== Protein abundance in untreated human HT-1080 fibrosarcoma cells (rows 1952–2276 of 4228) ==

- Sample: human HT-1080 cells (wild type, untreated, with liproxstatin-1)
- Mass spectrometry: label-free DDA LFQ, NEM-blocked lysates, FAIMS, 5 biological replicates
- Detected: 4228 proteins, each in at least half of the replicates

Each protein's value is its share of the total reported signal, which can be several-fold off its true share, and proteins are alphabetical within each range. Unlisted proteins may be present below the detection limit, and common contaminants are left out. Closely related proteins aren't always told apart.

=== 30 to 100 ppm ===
- AASDHPPT [Q9NRN7]
- ABHD10 [Q9NUJ1]
- ACAP2 [Q15057]
- ACOT9 [Q9Y305]
- ACY1 [Q03154]
- ACYP1 [P07311]
- ADD1 [P35611]
- ADISSP [Q9GZN8]
- AFDN [P55196]
- AFG3L2 [Q9Y4W6]
- AHCTF1 [Q8WYP5]
- AK4 [P27144]
- AKAP17A [Q02040]
- ALG5 [Q9Y673]
- AP1S1 [P61966]
- APOBEC3B [Q9UH17]
- APPL1 [Q9UKG1]
- AQR [O60306]
- ARAP1 [Q96P48]
- ARID1A [O14497]
- ARL8B/ARL8A [Q9NVJ2]
- ARMC6 [Q6NXE6]
- ASF1A [Q9Y294]
- ATP6V1E1 [P36543]
- BAG3 [O95817]
- BANF1 [O75531]
- BCAR1 [P56945]
- BET1 [O15155]
- BPNT2 [Q9NX62]
- BRD2 [P25440]
- CAB39 [Q9Y376]
- CALCOCO2 [Q13137]
- CBFB [Q13951]
- CCDC124 [Q96CT7]
- CCDC51 [Q96ER9]
- CCNT1 [O60563]
- CD47 [Q08722]
- CDK17 [Q00537]
- CDK6 [Q00534]
- CELF1 [Q92879]
- CHAF1A [Q13111]
- CHAMP1 [Q96JM3]
- CHID1 [Q9BWS9]
- CHMP1A [Q9HD42]
- CHMP2B [Q9UQN3]
- CHP1 [Q99653]
- CHUK [O15111]
- CLIP1 [P30622]
- CMAS [Q8NFW8]
- CNOT3 [O75175]
- COASY [Q13057]
- COIL [P38432]
- COPS7A [Q9UBW8]
- CPOX [P36551]
- CPSF1 [Q10570]
- CRNKL1 [Q9BZJ0]
- CRTAP [O75718]
- CSTF3 [Q12996]
- CTBP1 [Q13363]
- CTNNB1 [P35222]
- CWC22 [Q9HCG8]
- CYC1 [P08574]
- DAGLB [Q8NCG7]
- DBR1 [Q9UK59]
- DCAF1 [Q9Y4B6]
- DCP1A [Q9NPI6]
- DDX49 [Q9Y6V7]
- DDX52 [Q9Y2R4]
- DERL1 [Q9BUN8]
- DERL2/DERL3 [Q9GZP9]
- DGKA [P23743]
- DHFR [P00374]
- DHPS [P49366]
- DHX29 [Q7Z478]
- DHX38 [Q92620]
- DIMT1 [Q9UNQ2]
- DIP2B [Q9P265]
- DLG1 [Q12959]
- DNAAF5 [Q86Y56]
- DNASE1L1 [P49184]
- DNPEP [Q9ULA0]
- DNPH1 [O43598]
- DYNC1LI2 [O43237]
- DYNLL1/DYNLL2 [P63167]
- ECHDC1 [Q9NTX5]
- EFEMP1 [Q12805]
- EIF2B4 [Q9UI10]
- EIF2B5 [Q13144]
- ELP2 [Q6IA86]
- EPN1 [Q9Y6I3]
- EPS15 [P42566]
- ESYT2 [A0FGR8]
- EXOSC2 [Q13868]
- EXOSC3 [Q9NQT5]
- EXOSC6 [Q5RKV6]
- EXOSC8 [Q96B26]
- EXOSC9 [Q06265]
- FAM114A2 [Q9NRY5]
- FAM91A1 [Q658Y4]
- FASTKD2 [Q9NYY8]
- FBXO22 [Q8NEZ5]
- FLII [Q13045]
- FMNL1 [O95466]
- FOSL2 [P15408]
- FYTTD1 [Q96QD9]
- GALK1 [P51570]
- GAR1 [Q9NY12]
- GBF1 [Q92538]
- GEMIN4 [P57678]
- GIGYF2 [Q6Y7W6]
- GLB1 [P16278]
- GLG1 [Q92896]
- GMPPA [Q96IJ6]
- GOLGA3 [Q08378]
- GOLIM4 [O00461]
- GOLT1B [Q9Y3E0]
- GRPEL1 [Q9HAV7]
- GTPBP1 [O00178]
- HADH [Q16836]
- HDAC1 [Q13547]
- HEBP1 [Q9NRV9]
- HERC4 [Q5GLZ8]
- HSPBP1 [Q9NZL4]
- HYPK [Q9NX55]
- IGF2R [P11717]
- IMP3 [Q9NV31]
- INF2 [Q27J81]
- INTS3 [Q68E01]
- IRF2BP1 [Q8IU81]
- IVD [P26440]
- JPT1 [Q9UK76]
- KDM1A [O60341]
- KIF11 [P52732]
- KIF2A [O00139]
- KRI1 [Q8N9T8]
- LANCL2 [Q9NS86]
- LARP4B [Q92615]
- LAS1L [Q9Y4W2]
- LEMD2 [Q8NC56]
- LIG1 [P18858]
- LNPEP [Q9UIQ6]
- LRRC41 [Q15345]
- LSM1 [O15116]
- LSM6 [P62312]
- LUC7L [Q9NQ29]
- LYPLAL1 [Q5VWZ2]
- MANF [P55145]
- MAVS [Q7Z434]
- MDC1 [Q14676]
- MEAK7 [Q6P9B6]
- MEF2D [Q14814]
- MEPCE [Q7L2J0]
- METTL1 [Q9UBP6]
- METTL5 [Q9NRN9]
- MOB1A/MOB1B [Q9H8S9]
- MORF4L1 [Q9UBU8]
- MOV10 [Q9HCE1]
- MRPL19 [P49406]
- MRPS18B [Q9Y676]
- MRPS27 [Q92552]
- MTOR [P42345]
- MYO1C [O00159]
- NAA25 [Q14CX7]
- NAGK [Q9UJ70]
- NCK1 [P16333]
- NCOR2 [Q9Y618]
- NDUFA12 [Q9UI09]
- NDUFA9 [Q16795]
- NDUFS3 [O75489]
- NDUFS4 [O43181]
- NDUFV1 [P49821]
- NEFL [P07196]
- NEK6 [Q9HC98]
- NELFE [P18615]
- NFIC [P08651]
- NHERF2 [Q15599]
- NHLRC2 [Q8NBF2]
- NLN [Q9BYT8]
- NOC4L [Q9BVI4]
- NOL7 [Q9UMY1]
- NPC1 [O15118]
- NR3C1 [P04150]
- NT5C2 [P49902]
- NT5DC1 [Q5TFE4]
- NTMT1 [Q9BV86]
- NUBP2 [Q9Y5Y2]
- NUCB1 [Q02818]
- NUDCD3 [Q8IVD9]
- NUDT1 [P36639]
- NUP188 [Q5SRE5]
- OGDH [Q02218]
- OSBPL11 [Q9BXB4]
- PAF1 [Q8N7H5]
- PAFAH1B3 [Q15102]
- PAPSS2 [O95340]
- PDCD5 [O14737]
- PDP1 [Q9P0J1]
- PFDN2 [Q9UHV9]
- PFKL [P17858]
- PGRMC2 [O15173]
- PITRM1 [Q5JRX3]
- POLR1E [Q9GZS1]
- POLR1G [O15446]
- POLR2E [P19388]
- POLRMT [O00411]
- PPHLN1 [Q8NEY8]
- PPIL4 [Q8WUA2]
- PPM1A [P35813]
- PPP2R5D [Q14738]
- PPP4C [P60510]
- PRKACB [P22694]
- PRKCI [P41743]
- PRRC2A [P48634]
- PSMD5 [Q16401]
- PTGFRN [Q9P2B2]
- PTPA [Q15257]
- PTPN23 [Q9H3S7]
- PUM1 [Q14671]
- PUS7 [Q96PZ0]
- RAB27B [O00194]
- RAB3B [P20337]
- RAB3GAP1 [Q15042]
- RABGAP1 [Q9Y3P9]
- RAD50 [Q92878]
- RAE1 [P78406]
- RAI14 [Q9P0K7]
- RAP2C [Q9Y3L5]
- RASA1 [P20936]
- RB1 [P06400]
- RBFOX2 [O43251]
- RBM34 [P42696]
- REEP5 [Q00765]
- RFC3 [P40938]
- RGS10 [O43665]
- RHOG [P84095]
- RHOT2 [Q8IXI1]
- RIC8A [Q9NPQ8]
- RIOX2 [Q8IUF8]
- RMDN1 [Q96DB5]
- RNF20 [Q5VTR2]
- RNF25 [Q96BH1]
- RPIA [P49247]
- RPLP1 [P05386]
- RPRD1B [Q9NQG5]
- RTF2 [Q9BY42]
- RYR2 [Q92736]
- S100A13 [Q99584]
- SAAL1 [Q96ER3]
- SAMM50 [Q9Y512]
- SAP18 [O00422]
- SCAMP1 [O15126]
- SCARB2 [Q14108]
- SCCPDH [Q8NBX0]
- SCO1 [O75880]
- SCRIB [Q14160]
- SDF2 [Q99470]
- SDF2L1 [Q9HCN8]
- SEC63 [Q9UGP8]
- SEH1L [Q96EE3]
- SERINC1 [Q9NRX5]
- SGPL1 [O95470]
- SH3BGRL [O75368]
- SH3GLB1 [Q9Y371]
- SIGMAR1 [Q99720]
- SLC25A10 [Q9UBX3]
- SLC29A1 [Q99808]
- SLC2A3/SLC2A14 [P11169]
- SLC39A14 [Q15043]
- SMAD2 [Q15796]
- SMARCC2 [Q8TAQ2]
- SMARCD2 [Q92925]
- SMCHD1 [A6NHR9]
- SMYD5 [Q6GMV2]
- SNX27 [Q96L92]
- SP1 [P08047]
- SPAG7 [O75391]
- SPTBN2 [O15020]
- SRGAP1 [Q7Z6B7]
- SRSF11 [Q05519]
- STAG2 [Q8N3U4]
- STRN3 [Q13033]
- SUCLA2 [Q9P2R7]
- SYMPK [Q92797]
- TACC2 [O95359]
- TACO1 [Q9BSH4]
- TBC1D15 [Q8TC07]
- TBCD [Q9BTW9]
- TCEA1 [P23193]
- TIMM50 [Q3ZCQ8]
- TJP1 [Q07157]
- TKFC [Q3LXA3]
- TMA16 [Q96EY4]
- TMEM97 [Q5BJF2]
- TMX2 [Q9Y320]
- TOE1 [Q96GM8]
- TOR1AIP2 [Q8NFQ8]
- TPX2 [Q9ULW0]
- TRIP12 [Q14669]
- TRMT1L [Q7Z2T5]
- TRPV2 [Q9Y5S1]
- TSG101 [Q99816]
- TTC4 [O95801]
- TTI1 [O43156]
- TYMS [P04818]
- UBAP2 [Q5T6F2]
- UBE2A [P49459]
- UBE2I [P63279]
- UBR5 [O95071]
- UBR7 [Q8N806]
- UBXN4 [Q92575]
- UFL1 [O94874]
- UHRF1 [Q96T88]
- USP24 [Q9UPU5]
- USP9X [Q93008]
- UTP18 [Q9Y5J1]
- UTP3 [Q9NQZ2]
- VAC14 [Q08AM6]
- WASHC2A [Q641Q2]
- WBP2 [Q969T9]
- WDR74 [Q6RFH5]
- WRNIP1 [Q96S55]
- XAB2 [Q9HCS7]
- YAP1 [P46937]
- ZNF598 [Q86UK7]
- ZW10 [O43264]